**AKAP8 – AKAP8 protein in Bos taurus**

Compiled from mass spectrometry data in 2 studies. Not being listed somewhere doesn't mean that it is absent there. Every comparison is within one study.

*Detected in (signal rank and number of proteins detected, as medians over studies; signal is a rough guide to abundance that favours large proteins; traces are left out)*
• MDBK cells (Bos taurus with Caprine alphaherpesvirus 1): no. 2000 of 3100 (1 study)
• MDBK cells: no. 2100 of 3100 (1 study)

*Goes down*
• primary bovine myoblast lines derived from skeletal muscle and expanded in culture; conventional differentiation medium vs undifferentiated myoblasts in myoblast medium: 3.5x (n=2)